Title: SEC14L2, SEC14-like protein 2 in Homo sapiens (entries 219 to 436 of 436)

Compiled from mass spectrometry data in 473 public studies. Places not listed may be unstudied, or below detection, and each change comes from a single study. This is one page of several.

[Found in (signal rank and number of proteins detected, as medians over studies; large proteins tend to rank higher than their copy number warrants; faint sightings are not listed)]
Calu-3 cells; rank 3700 of 7400 (2 studies, 2900 to 4500)
hESC-derived organoids; rank 3600 of 7200 (1 study)
osteoblasts; rank 3600 of 7100 (1 study)
iPSC-derived endothelial cells; rank 3600 of 6700 (1 study)
MDA-MB-231 cells; rank 3500 of 6400 (10 studies, middle half 2900 to 3800)
HFFF-TERT fibroblasts (Homo sapiens with Vaccinia virus); rank 3600 of 6900 (2 studies, 3000 to 4300)
kidney tubulointerstitium; rank 3600 of 6800 (1 study)
endothelial colony forming cells; rank 4000 of 8300 (1 study)
143B cells; rank 2900 of 4500 (1 study)
kidney; rank 3200 of 5400 (2 studies, 2700 to 3700)
A431 cells; rank 3500 of 6200 (2 studies, 2400 to 4500)
granulosa cells; rank 3300 of 5700 (1 study)
dermal lymphatic endothelial cells; rank 3000 of 4600 (1 study)
HFFF-TERT fibroblasts; rank 3700 of 6900 (2 studies, 2800 to 4500)
SK-MEL-2 cells; rank 4000 of 8000 (1 study)
A549 cells (Homo sapiens with Simian adenovirus Y25 with Severe acute respiratory syndrome coronavirus 2); rank 3600 of 6400 (1 study)
skin fibroblasts; rank 3000 of 4500 (3 studies, 2500 to 4400)
colon organoids; rank 3900 of 7500 (1 study)
osteosarcoma cells; rank 3800 of 7100 (1 study)
craniopharyngioma; rank 3300 of 5300 (1 study)
KM12 cells; rank 3000 of 4300 (1 study)
K029A cells; rank 3600 of 6300 (1 study)
LPS141 cells; rank 4100 of 8200 (1 study)
pleura; rank 3400 of 5500 (1 study)
liver sinusoidal endothelial cells; rank 3800 of 6800 (1 study)
esophagus; rank 3500 of 5900 (2 studies, 3200 to 3900)
BT-20 cells; rank 3600 of 6000 (2 studies, 2100 to 5100)
SUM159PT cells; rank 3700 of 6400 (2 studies, 3200 to 4200)
ovarian tumor; rank 4000 of 7700 (2 studies, 3400 to 4700)
prostate cancer cells; rank 4600 of 9600 (1 study)
mammary xenograft tumor (Homo sapiens with Mus musculus); rank 4200 of 8100 (1 study)
H441 cells; rank 4100 of 7700 (2 studies, 3200 to 5000)
HFFF-TERT fibroblasts (Homo sapiens with human cytomegalovirus); rank 3600 of 5800 (1 study)
MCF7 and T47D cells; rank 4000 of 7400 (1 study)
HCT116 cells; rank 3900 of 7000 (14 studies, middle half 3400 to 4200)
MRC-5 cells (Homo sapiens with Simian adenovirus Y25 with Severe acute respiratory syndrome coronavirus 2); rank 3600 of 5900 (1 study)
2-cell embryo; rank 3700 of 6100 (1 study)
Caco-2 cells; rank 4000 of 7100 (2 studies, 3100 to 4900)
MRC-5 cells; rank 3600 of 5900 (1 study)
DKFZ-BT66 cells; rank 3600 of 5700 (1 study)
medulloblastoma; rank 4400 of 8200 (1 study)
HepG2 cells; rank 4400 of 8200 (6 studies, 1800 to 6100)
SK-MEL-147 cells; rank 4300 of 8000 (1 study)
choroid plexus organoids; rank 3800 of 6300 (1 study)
skin tumor; rank 3900 of 6500 (1 study)
JHOC-5 cells; rank 4000 of 6900 (2 studies, 2800 to 5200)
medulloblastoma tumor; rank 4400 of 8300 (1 study)
telencephalic organoids; rank 3800 of 5900 (1 study)
THP-1 macrophages (Homo sapiens with Vaccinia virus); rank 4200 of 7200 (1 study)
NALM-6 cells; rank 4500 of 8100 (1 study)
pancreatic cancer cells; rank 4200 of 7000 (2 studies, 4100 to 4300)
LNCaP cells; rank 4000 of 6400 (4 studies, 3200 to 4600)
HEK293T cells; rank 4700 of 8500 (6 studies, 3800 to 6300)
NCI-H2030 cells; rank 4000 of 6200 (1 study)
lentoid bodies; rank 4700 of 8700 (1 study)
PSN1 cells; rank 4800 of 8900 (1 study)
OECM-1 cells; rank 4200 of 6700 (1 study)
EBC-1 cells; rank 4300 of 7100 (1 study)
cultured adipocytes; rank 4000 of 6000 (1 study)
kidney cortex; rank 4100 of 6200 (1 study)
giant cell tumor of bone cells; rank 4400 of 7000 (1 study)
tumor; rank 4200 of 6200 (1 study)
TT cells; rank 4800 of 8100 (1 study)
EA.hy926 cells; rank 4800 of 7900 (2 studies, 4500 to 5000)
HAP1 cells; rank 5000 of 8500 (2 studies, 3800 to 6200)
fibroblasts (Homo sapiens with Human betaherpesvirus 5); rank 4500 of 6900 (1 study)
DLD-1 cells; rank 5100 of 8900 (3 studies, 4100 to 5200)
KM12C cells; rank 4400 of 6800 (1 study)
transplanted colon organoids; rank 4400 of 6700 (1 study)
iPSC-derived cardiomyocytes; rank 4400 of 6500 (1 study)
HEK293 cells; rank 5100 of 8700 (7 studies, 3000 to 5700)
MCF7 cells; rank 4800 of 7600 (4 studies, 3500 to 5400)
colorectal tumor; rank 5500 of 10000 (1 study)
microglia; rank 4700 of 7200 (1 study)
A549 cells (Homo sapiens with Influenza A virus); rank 5200 of 8800 (2 studies, 5000 to 5500)
mesangial cells; rank 4600 of 6800 (1 study)
HT-29 cells; rank 5300 of 9100 (3 studies, 4600 to 6100)
HT-1080 cells; rank 5100 of 8200 (1 study)
Caco-2 cells (Homo sapiens with Severe acute respiratory syndrome coronavirus 2); rank 4800 of 7400 (1 study)
cancer cell lines; rank 4600 of 6600 (1 study)
QBI-293 cells; rank 4700 of 7000 (1 study)
SW620 cells; rank 4700 of 6800 (1 study)
SaOS-2 cells; rank 4800 of 7000 (1 study)
K562 cells; rank 5200 of 8100 (1 study)
A2780 cells; rank 4900 of 7300 (1 study)
NB1 cells; rank 5300 of 8300 (2 studies, 4500 to 6000)
Jurkat cells; rank 5200 of 7700 (5 studies, 2600 to 6200)
SH-SY5Y cells; rank 5700 of 9400 (3 studies, 5100 to 6400)
LS180 cells; rank 6100 of 11000 (1 study)
BLM cells; rank 5300 of 7700 (1 study)
Merkel cell carcinoma xenograft tumor (Homo sapiens with Mus musculus); rank 6300 of 11000 (1 study)
1321N1 cells; rank 6300 of 11000 (1 study)
SW1463 cells; rank 5800 of 8600 (1 study)
COR-L24 cells; rank 5900 of 8500 (1 study)

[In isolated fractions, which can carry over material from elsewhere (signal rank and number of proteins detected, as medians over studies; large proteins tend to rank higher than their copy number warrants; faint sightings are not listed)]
seminal plasma, extracellular vesicles; rank 180 of 2200 (1 study)
retinal pigment epithelium, mitochondria-enriched fraction; rank 420 of 4100 (1 study)
liver, RIPA-soluble fraction; rank 380 of 2200 (1 study)
liver, S9 fraction; rank 240 of 850 (1 study)
liver, microsomes; rank 530 of 3800 (1 study)
liver, low-speed pellet; rank 540 of 3600 (1 study)
angular gyrus, Sarkosyl-soluble fraction; rank 660 of 4000 (1 study)
spinal cord, synaptoneurosomes; rank 860 of 5500 (1 study)
iPSC-derived astrocytes, extracellular vesicles; rank 870 of 3600 (1 study)
nasal epithelial cells, mucus; rank 1100 of 4000 (1 study)
iPSC-derived astrocytes, extracellular vesicles (Homo sapiens with JC polyomavirus); rank 1000 of 3600 (1 study)
retina, RIPA buffer extract; rank 1200 of 4600 (1 study)
engineered vascular tissue, ECM-enriched extract (guanidine); rank 1900 of 7800 (1 study)
engineered vascular tissue, soluble extract; rank 1900 of 8100 (1 study)
IMR-90 cells, soluble fraction; rank 1800 of 7100 (1 study)
angular gyrus, sarkosyl-insoluble fraction; rank 2000 of 7500 (1 study)

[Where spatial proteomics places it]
cytosol; HEK293 cells, SGBS preadipocytes, A549 cells

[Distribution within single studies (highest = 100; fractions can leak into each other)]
thyroid cancer cells 100, pleura cancer cell lines 95, kidney cancer cell lines 84, central nervous system cancer cell lines 69, down to haematopoietic and lymphoid cancer cell lines 12
HCC1143 cells 100, BT-20 cells 59, HCC38 cells 55, SUM149PT cells 50, down to MCF7 cells 30
MDA-MB-468 cells 100, HCC2157 cells 79, BT-549 cells 63, SUM185PE cells 62, down to MDA-MB-453 cells 47
hepatocytes 100, Kupffer cells 2, liver sinusoidal endothelial cells 2, hepatic stellate cells 1
T47D cells 100, HCC1937 cells 79, MDA-MB-415 cells 47, BT-20 cells 24, down to MCF7 cells 1
SK-MEL-1 cells 100, A375 cells 82, SK-MEL-3 cells 67, RPMI-7951 cells 33, down to SH-4 cells 12
DND-41 cells 100, PEER cells 84, BE-13 cells 84, CCRF-CEM cells 77, down to COG-LL-394h cells 18
HUVEC 100, iPSC-derived endothelial cells 36, induced pluripotent stem cells 2
CAL-33 cells 100, SK-N-AS cells 44, HEK293T cells 25, Jurkat cells 19
RPE1 cells 100, U2OS cells 30, HCT116 cells 29, HEK293T cells 13
NCI-H1975 cells 100, NCI-H2030 cells 71, SK-MEL-2 cells 50, LPS141 cells 48, down to MCF7 cells 8
AsPC-1 cells 100, HPAC cells 50, SW1990 cells 39, MIA PaCa-2 cells 19, down to PANC-1 cells 4
GAMG cells 100, RKO cells 78, Jurkat cells 37, A549 cells 31, down to HepG2 cells 5
NCI-H1975 cells culture medium 100, NCI-H23 cells culture medium 22, NCI-H1437 cells culture medium 8
GIN8 cells membranes 100, astrocytes membranes 78
MCF10A cells 100, BT-549 cells 8, MDA-MB-231 cells 1

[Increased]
CR-1-31-B (10 nM, 36 h) vs DMSO [human A375 melanoma cells]: 1.6× (n=4)
dexamethasone (1 µM, 48 h) vs untreated [human A549 lung adenocarcinoma cells]: 3.1× (n=4)
cisplatin vs dimethylformamide vehicle [human A549 lung carcinoma cells]: 1.7× (n=5)
20 µM E2 vs untreated [human BT474 breast cancer cells]: 11× (n=4)
TNFa-mix vs untreated [human Caco-2 cells]: 1.7× (n=6)
SARS-CoV-2 infection (24 h) vs mock [human Calu-3 cells]: 2.5× (n=3)
YRDC knockdown vs control knockdown, both in high threonine medium [human GSC456 glioblastoma stem cells]: 1.6× (n=4)
TGFB1 (10 ng/mL, 48 h) vs untreated [human HCCLM3 hepatocellular carcinoma cells]: 1.7× (n=3)
auxin-induced UPF1 depletion (24 h) vs DMSO [human HCT116 cells with auxin-inducible degron-tagged UPF1]: 1.6× (n=4)
14 days on 2D polystyrene vs day 0 [CD34-positive hematopoietic stem cells from mobilized peripheral blood of healthy donors, expanded in vitro]: 3.8× (n=4)
14 days on 3D PDMS scaffolds vs day 0 [CD34-positive hematopoietic stem cells from mobilized peripheral blood of healthy donors, expanded in vitro]: 3.6× (n=4)
PHD2 and GSTP1 double knockout vs control [human HT29 colorectal cancer cells]: 2.3× (n=3)
ionizing radiation-induced senescence vs proliferating cells [human hTERT RPE-1 retinal pigment epithelial cells]: 1.6× (n=4)
Ngn2-induced neurons (18 days) vs hiPSCs [human hiPSC-derived Ngn2-induced neurons vs human hiPSCs]: 6.2× (n=2)
iPSC-derived endothelial cells (day 21) vs undifferentiated iPSCs [human iPSC-derived endothelial cells vs human induced pluripotent stem cells]: 12× (n=3)
day 17 of differentiation vs day 0 [human induced pluripotent stem cells differentiated into keratinocytes in culture]: 4.2× (n=5)
day 21 of differentiation vs day 0 iPSCs [human Ff-I01 iPSCs differentiated into hepatocyte-like cells in 2D culture]: 3.5× (n=3)
erdafitinib-resistant vs parental [human JMSU1 bladder cancer cells]: 1.8× (n=3)
hepatocellular carcinoma vs intrahepatic cholangiocarcinoma on normal liver [fresh-frozen tumour tissue from patients with liver or bile duct cancers]: 5× (n=6)
10 nM R1881 vs ethanol vehicle [human LNCaP cells grown in charcoal-stripped serum medium]: 12× (n=3)
TGFb vs serum-free medium alone [human LX2 hepatic stellate cells]: 1.6× (n=3)
TGF-β1 vs untreated [human LX-2 hepatic stellate cell line lysates]: 2.2× (n=6)
TGF-β1 (10 days) vs untreated [human MCF10A cells]: 1.3× (n=2)
palbociclib (7 days) vs DMSO, in serum-containing medium [human MDA-MB-231 breast cancer cells]: 1.7× (n=2)
palbociclib (7 days) vs DMSO, serum-free medium for the last 24 h [human MDA-MB-231 breast cancer cells]: 1.6× (n=3)
DOT1L inhibitor vs DMSO [human OCI-Ly8 diffuse large B cell lymphoma cells]: 1.9× (n=4)
EZH2 inhibitor vs DMSO [human OCI-Ly8 diffuse large B cell lymphoma cells]: 1.9× (n=4)
DOT1L inhibitor plus EZH2 inhibitor vs DMSO [human OCI-Ly8 diffuse large B cell lymphoma cells]: 2.9× (n=4)
doxycycline-induced CDS2 knockout vs DMSO vehicle [human OMM2.5 uveal melanoma cells expressing Cas9 with a doxycycline-inducible CDS2 sgRNA]: 1.3× (n=3)
day 59 duct-like organoids vs day 13 pancreatic progenitors [pancreatic cells differentiated in vitro from human embryonic stem cell line HUES8]: 2.9× (n=3)
5 uM brequinar (7 days) vs DMSO [human PaTu-8902 pancreatic cancer cells]: 1.6× (n=3)
PC3 prostate cancer cells vs benign RWPE-1 cells, both in MEM [human PC3 prostate cancer cells vs human RWPE-1 benign prostate epithelial cells]: 2× (n=3)
day 18 vs day 0 of neuronal induction, 2D culture [human ReNcell neural stem cells differentiated into neurons]: 2.2× (n=2)
differentiation for 10 days vs undifferentiated, wild type [human SH-SY5Y neuroblastoma cells]: 2.8× (n=3)
3D culture vs 2D culture [human SK-HEP-1 hepatocellular carcinoma cells]: 2.1× (n=4)
hypoxia vs normoxia, both at pH 6.4 [human SW1222 colorectal cancer cells]: 2× (n=3)
acidic pH 6.4 vs pH 7.4, both in hypoxia [human SW1222 colorectal cancer cells]: 2.1× (n=3)
early-onset Alzheimer's disease vs age-matched cognitively unimpaired younger controls [post-mortem middle temporal lobe grey matter from human donors]: 1.7× (n=11)
PMA-differentiated M0 macrophages vs undifferentiated THP-1 monocytes [PMA-differentiated human THP-1 macrophages vs human THP-1 cells]: quantified only in M0 (n=3)
1 nM R1881 for 14 h vs DMSO [human VCaP prostate cancer cells after 2 days in hormone-deprived medium]: 1.6× (n=3)
1 nM R1881 for 28 h vs DMSO [human VCaP prostate cancer cells after 2 days in hormone-deprived medium]: 2.1× (n=3)
etoposide-resistant WERI-ETOR vs parental WERI-RB1 [human WERI-RB1 retinoblastoma cells]: 1.7× (n=5)

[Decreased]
osteogenic induction for 14 days vs growth medium (day 0), mock control cells [human ASC/TERT1 adipose-derived mesenchymal stem cells carrying an empty vector]: 6.5× (n=3)
osteogenic induction for 14 days vs growth medium (day 0), control shRNA cells [human ASC/TERT1 adipose-derived mesenchymal stem cells carrying a control shRNA vector]: 4.6× (n=3)
HIV-1 and SARS-CoV-2 co-infection vs mock [primary human brain astrocytes cultured from healthy cortical tissue]: 1.6× (n=3)
BT-549 triple-negative breast cancer cells vs non-tumorigenic MCF-10A cells [human BT-549 breast cancer cells vs human MCF-10A breast epithelial cells]: 12× (n=9)
rosiglitazone vs solvent control [adipocytes differentiated in culture from stromal vascular fraction cells of human subcutaneous adipose tissue]: 2.2× (n=7)
BRG1 knockout after 8 months vs early time point [human HCT116 colorectal cancer cells]: 1.5× (n=2)
indisulam (24 h) vs DMSO [human HCT116 cells]: 1.6× (n=6)
chronic heat stress 39 °C for 4 days vs 37 °C, wild type [human HEK293T cells]: 1.9× (n=3)
two weeks vs one week in culture, untreated [3D spheroids of primary human hepatocytes]: 1.6× (n=3)
HCMV infection (72 h) vs mock, in wild-type cells [human HFF-1 foreskin fibroblasts]: 2.1× (n=4)
HCMV infection (72 h) vs mock, in ZAP knockout cells [human HFF-1 foreskin fibroblasts]: 1.7× (n=4)
iPSC 201B7 vs parental dermal fibroblasts [human induced pluripotent stem cells 201B7 vs human dermal fibroblasts HDF1388 in culture]: 4.8× (n=3)
day 11 of differentiation vs day 0 iPSCs [human Ff-I01 iPSCs differentiated into hepatocyte-like cells in 2D culture]: 2.1× (n=3)
pitavastatin plus GGPP vs pitavastatin alone, in BRAF-inhibitor resistant cells [human K029A melanoma cells]: 1.5× (n=3)
differentiation day 2 (48 h) vs proliferating myoblasts (day -1) [immortalized human KM155C25 skeletal muscle satellite cells]: 1.3× (n=3)
differentiation day 3 (72 h) vs proliferating myoblasts (day -1) [immortalized human KM155C25 skeletal muscle satellite cells]: 1.5× (n=3)
differentiation day 4 (96 h) vs proliferating myoblasts (day -1) [immortalized human KM155C25 skeletal muscle satellite cells]: 1.6× (n=3)
hepatocellular carcinoma tumor vs adjacent non-tumor tissue [liver tissue from patients with hepatocellular carcinoma]: 4.5× (n=124)
hepatocellular carcinoma tumor vs matched adjacent non-tumor tissue [liver tissue of hepatocellular carcinoma patients]: 5.2× (n=8)
lymphocyte-rich hepatocellular carcinoma vs adjacent normal tissue [formalin-fixed paraffin-embedded liver tissue from patients with hepatocellular carcinoma]: 1.8× (n=13)
hepatocellular carcinoma tumor vs adjacent non-tumorous liver [immune cell-depleted cell pellets (tumor, hepatocyte and stromal cells) from liver tissue of patients with hepatocellular carcinoma]: 4.4× (n=29)
severe alcohol-related hepatitis vs healthy liver [RIPA-soluble protein fraction of human liver tissue]: 4.6× (n=11)
alcohol-related cirrhosis vs healthy liver [RIPA-soluble protein fraction of human liver tissue]: 2.2× (n=11)
severe alcohol-related hepatitis vs alcohol-related cirrhosis [RIPA-soluble protein fraction of human liver tissue]: 1.8× (n=12)
severe alcohol-related hepatitis vs healthy liver [RIPA-insoluble protein fraction of human liver tissue]: 3.4× (n=11)
hepatocellular carcinoma vs healthy liver [liver biopsies from adults]: 11× (n=3)
tamoxifen-resistant (TAMR) cells with 4-hydroxytamoxifen vs parental cells in normal medium [human MCF7 breast cancer cells]: 2× (n=3)
MDA-MB-231 triple-negative breast cancer cells vs non-tumorigenic MCF-10A cells [human MDA-MB-231 breast cancer cells vs human MCF-10A breast epithelial cells]: 45× (n=9)
radioresistant vs parental (radiosensitive) [human MDA-MB-231 triple-negative breast cancer cells]: 1.5× (n=3)
RMC-7977 (168 h) vs DMSO [human PANC-1 pancreatic cancer cells]: 2.3× (n=3)
sotorasib (3 days) vs DMSO [human pancreatic ductal adenocarcinoma cells]: 1.5× (n=3)
JNJ-64619178 plus indisulam (96 h) vs DMSO [human PSN1 pancreatic cancer cells]: 1.6× (n=8)
10 µM TBBPS vs DMSO (4 days) [in vitro differentiated human SGBS adipocytes]: 2× (n=4)
rosiglitazone vs DMSO (8 days) [in vitro differentiated human SGBS adipocytes]: 1.5× (n=3)
10 µM TBBPS vs DMSO (8 days) [in vitro differentiated human SGBS adipocytes]: 1.8× (n=4)
10 µM TCBPS vs DMSO (8 days) [in vitro differentiated human SGBS adipocytes]: 1.8× (n=4)
BCH-HSP-C01 vs DMSO vehicle, in AP4B1 knockout cells [retinoic acid-differentiated human SH-SY5Y neuroblastoma cells]: quantified only in KO DMSO (n=6)
500 nM decitabine vs untreated [human SKOV3-IP1 ovarian cancer cells]: 1.9× (n=3)
MVA infection (12 h) vs mock-infected (12 h) [PMA-differentiated human THP-1 macrophages]: 1.9× (n=2)
MVA infection with cytosine arabinoside (12 h) vs mock-infected (12 h) [PMA-differentiated human THP-1 macrophages]: 1.8× (n=2)

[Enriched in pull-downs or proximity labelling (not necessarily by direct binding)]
BirA*-KRasG12V pull-down vs BirA* alone, cells on plastic dishes [streptavidin pull-downs from a human pancreatic cell line (KP4, Suit-2 or h6c7) expressing BirA* constructs]: 5.7× (n=3)

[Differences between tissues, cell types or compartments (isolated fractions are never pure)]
density fraction 4 (endo-lysosomal-enriched EVs) vs fraction 1 (plasma membrane-enriched EVs) [extracellular vesicles isolated by density gradient from postmortem brain tissue of individuals with Alzheimer's disease]: 1.6× higher (n=8)
nucleus vs cytosol, resting cells [Homo sapiens CD4+ T cells]: 4.7× lower (n=3)
membrane/organelle fraction vs cytosol, resting cells [Homo sapiens CD4+ T cells]: 2.9× lower (n=3)
isolated cerebral vessels vs bulk cortical tissue [cortical brain tissue of healthy adult humans]: 11× lower (n=4)
immortalized HCMEC/D3 cells vs primary HBMVEC [Homo sapiens]: 2× higher (n=3)
hepatic stellate cells vs hepatocytes [Homo sapiens]: 110× lower (n=3)
HUVECs vs iPSCs [Homo sapiens]: 30× higher (n=3)
liver sinusoidal endothelial cells vs hepatocytes [Homo sapiens]: 34× lower (n=3)